## Candida albicans GGA2 Phosphatidylinositol 4-phosphate-binding protein

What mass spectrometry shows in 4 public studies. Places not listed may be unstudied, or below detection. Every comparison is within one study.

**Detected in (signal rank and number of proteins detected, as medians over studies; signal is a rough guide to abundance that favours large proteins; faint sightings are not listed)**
  cultured cells	rank 920 of 3600 (3 studies, 370 to 1900)
  bone marrow-derived macrophages (Mus musculus with Candida albicans)	rank 3900 of 9300 (1 study)

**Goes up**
  Lee medium vs YNB minimal medium, in Candida albicans SC5314 cells: 1.7-fold (n=4)
  Spider medium vs YNB minimal medium, in Candida albicans SC5314 cells: 1.9-fold (n=4)